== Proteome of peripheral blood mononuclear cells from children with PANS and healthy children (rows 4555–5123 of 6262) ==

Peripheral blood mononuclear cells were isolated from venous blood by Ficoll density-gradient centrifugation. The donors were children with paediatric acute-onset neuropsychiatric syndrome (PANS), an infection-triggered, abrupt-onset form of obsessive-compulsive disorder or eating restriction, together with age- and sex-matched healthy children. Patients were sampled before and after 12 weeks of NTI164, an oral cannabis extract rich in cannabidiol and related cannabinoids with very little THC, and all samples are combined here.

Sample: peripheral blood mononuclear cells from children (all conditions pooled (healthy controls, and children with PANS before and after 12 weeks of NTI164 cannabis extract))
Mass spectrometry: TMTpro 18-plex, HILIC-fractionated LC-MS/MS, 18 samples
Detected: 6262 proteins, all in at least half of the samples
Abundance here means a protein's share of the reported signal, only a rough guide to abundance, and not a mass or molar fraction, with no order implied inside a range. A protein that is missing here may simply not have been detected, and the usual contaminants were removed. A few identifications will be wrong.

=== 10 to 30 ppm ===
AAAS
AACS
ABHD4
ABTB3
ACOX3
ACSBG1
ACTC1/ACTG2/ACTA2
ACVR1
ACYP2
ADAM17
ADAM8
ADRA2A
AGO3
AKT1S1
ALG10B/ALG10
ALG9
ALKBH5
ANAPC1
ANAPC2
ANK3
ANKLE2
AP4M1
AP5M1
AP5Z1
APOBEC3C
APOBEC3F
APOC2
APOD
APOH
APOO
ARID2
ARL5B/ARL5A
ARL6IP4
ASNS
ATF7
ATG4C
ATP11C
ATP1B1
ATP6V1G1
AUH
B4GALT1
BAK1
BCKDK
BCL7C
BCL9L
BDNF
BET1L
BIRC2/BIRC3
BLM
BLOC1S2
BMP2K
BPHL
C11orf98
C19orf25
C1orf52
C3orf38
C5orf22
C7
C8orf82
CABIN1
CACUL1
CCDC127
CCDC69
CCDC90B
CCDC9B
CCRL2
CD101
CD226
CD27
CD300LF
CD53
CD6
CD69
CD72
CD79B
CDC26
CEP57
CERS5
CETN3
CFAP298
CHI3L1
CHIT1
CHLSN
CHST12
CIAO3
CISD1
CIZ1
CLASRP
CLN5
CLSTN1
CMBL
CNNM3
CNOT4
CNPY3
COIL
COL6A5
CPB2
CPSF4
CRTC2
CRTC3
CSNK1G3
CST3
CTDSPL
CTIF
CUSTOS
CYBRD1
CYTH4
DCAF5
DCTPP1
DDA1
DDX19B/DDX19A
DDX31
DDX55
DEFA3/DEFA1
DENND1A
DERL1
DERL2
DHRS1
DIPK2A
DNAJB12
DNAJB4
DNAJC2
DOCK9
DPY19L1
DPY30
DSC2/DSC3/DSC1
DVL2
EARS2
EBAG9
EFEMP1
EHMT1
EIF2AK4
ELOVL5
ELP6
EMC3
EMC4
EMILIN2
ENG
ENOSF1
EPM2AIP1
ERCC2
ERCC3
ERCC4
ERICH3/PRR36
EXOG
EXOSC5
EXOSC9
F12
F13B
FADD
FAM32A
FBLN1
FBXL20
FBXL8
FBXO4
FCGRT
FCHSD1
FCSK
FER
FGD2
FHIT
FIS1
FLYWCH2
FUNDC2
GABPB1
GABPB2
GALNS
GAS7
GDAP2
GDE1
GGA2
GIMAP1
GIPC1
GLMN
GMEB1
GNAI1
GOLM1
GON7
GOSR2
GPA33
GPAT4
GPBP1L1
GPHN
GPN1
GRK5
GTF2A1
GTF2A2
GTF2E2
GTF2H4
GYPA
GZMB
HACD2
HACE1
HACL1
HARS2
HAX1
HBQ1
HDAC7
HEATR5A
HECA
HELZ
HLA-DMB
HLA-DOA
HLA-DQA2
HMG20A
HPS4
HS2ST1
HSD17B7
HSPBAP1
HSPE1-MOB4
HYCC1
ICAM1
IER3IP1
IGHMBP2
IGKV3D-20
IGKV4-1
IMP4
IMPACT
INO80
INPP1
INTS11
INTS9
IPO8
IRF2BP1
ISCA2
ISCU
ISG20L2
ITK
ITM2B
ITPK1
IVNS1ABP
JAML
JCAD
JMJD6
JPT2
KANK2
KATNAL1
KATNB1
KCNA3
KCNK6
KDM1B
KDM6A
KDM8
KIAA2013
KIDINS220
KIF13A
KIF14
KIF21A
KIF21B
KIF3B
KIF7
KLHL22
KLHL36
LARP1B
LAT2
LILRB2
LIME1
LIMK1
LIN7C
LMBRD1
LMF1
MAK16
MAN1A2
MAN1B1
MAN2B2
MAP2K7
MAP3K2
MAPK7
MAPK8
MAPKAP1
MAST3
MBD3
MECR
MED15
MED18
MED20
MED23
MED25
MED4
MEF2D
MEN1
MFSD1
MGAM
MGME1
MLH1
MLH3
MLST8
MON1B
MOV10
MPG
MPV17
MRPL16
MRPL18
MRPL2
MRPL22
MRPL27
MRPL28
MRPL41
MRPL49
MRPL50
MRPL57
MRPS5
MRPS6
MS4A1
MSL3
MTPAP
MTX2
MVB12A
MYL6B
NAGLU
NCAPG
NCOA2
NDUFA13
NDUFAF1
NDUFB2
NDUFB7
NECAP1
NEDD9
NFATC1
NFYB
NGDN
NIBAN3
NKRF
NME4
NMNAT3
NOL8
NOP16
NPL
NR2C2AP
NRBF2
NSMCE1
NSMCE4A
NTAN1
NUBP1
NUBPL
NUDT16L1
NUDT2
NUFIP2
NUP42
NUP43
OARD1
OAT
ODR4
OLFM4
OMA1
ORC3
ORC4
OXA1L
PAAF1
PACS2
PAFAH1B2
PAGR1
PALLD
PALS2
PAN2
PAN3
PANX1
PAXBP1
PDCL
PDE4DIP
PDGFD
PDZD8
PECR
PEX11B
PEX16
PEX3
PFKFB3
PGGT1B
PHF10
PHF20L1
PHF5A
PI4KB
PIK3IP1
PLA2G15
PLEKHF1
PLXNC1
PM20D2
POLDIP2
POLR1A
POLR1G
POLR2J3/POLR2J2/POLR2J
POT1
PPP1R3D
PPP2R2D
PPP4R1
PRMT2
PRMT3
PRTFDC1
PSMG3
PTBP3
PTCD1
PTDSS1
PTDSS2
PTGR2
PTPN22
PTTG1IP
PXK
QTRT2
RAB12
RAB28
RAB2B
RAB31
RAB38
RABGGTB
RABL2A/RABL2B
RALGAPA2
RAP2C
RASGRP4
RB1CC1
RBM19
RBM33
RBMXL1
REEP3
RFC3
RFT1
RHBDD1
RHBDD2
RIPK2
RMND1
RNASE2
RNF126
RNF14
RNF168
RNF169
RNGTT
RRAGA/RRAGB
RRP15
RRP7A
RSBN1L
RXRA/RXRG
RYBP
SAA4
SAAL1
SAMD14
SAV1
SDF4
SEPSECS
SERINC3
SETD1B
SETDB1
SFXN2
SH2D1A
SH3PXD2A
SHARPIN
SIGLEC5/SIGLEC14
SIK3
SIPA1L1
SIT1
SLAMF6
SLC12A9
SLC15A4
SLC25A19
SLC25A4
SLC29A1
SLC30A5
SLC30A9
SLC33A1
SLC35D1
SLC6A6
SMAD4
SMARCAL1
SMG5
SMG9
SMN1
SNRK
SNRPE
SNX8
SP1
SPEN
SPIN1
SPOCK2
SPOUT1
SPRYD7
SSNA1
STAB1
STARD7
STEEP1
STX10
STX2
TAB2
TAF1
TANGO6
TBC1D10A
TBX21
TCAF2
TDP2
TDRD3
TECPR2
TERF1
TGS1
THEM4
THEM6
THTPA
TIGAR
TIMM10
TIMM17B
TIMM21
TIMM23/TIMM23B
TIMM29
TIMM9
TJAP1
TM6SF1
TMC6
TMC8
TMEM104
TMEM184C
TMEM209
TMLHE
TMUB1
TNFAIP3
TNRC18
TNS3
TOP3B
TPPP3
TPRKB
TRIM24
TRMT112
TRMT1L
TRMT2A
TRMT6
TRMT61A
TRUB1
TSPAN33
TSPAN9
TSR2
TSSC4
TTC39B
TTC4
TUBA1C
TVP23B/TVP23C
TXLNG
UBAC2
UBE2R2
UBE3B
UBP1
UNC119
UNC93B1
UQCC1
UQCC2
URB1
USE1
VAMP3
VKORC1L1
VPS26C
VPS37B
VRK3
WASF1
WASHC2A
WDR45B
WDR7
WIPI1
XPO6
XYLT2
YBX3
YIPF6
ZBTB7A
ZBTB8OS
ZDHHC20
ZEB2
ZFAND1
ZFYVE19
ZGPAT
ZMYM4
ZNF106
ZNF143
ZNF24
ZNF33A/ZNF33B/ZSCAN25
ZNF592
ZNRD2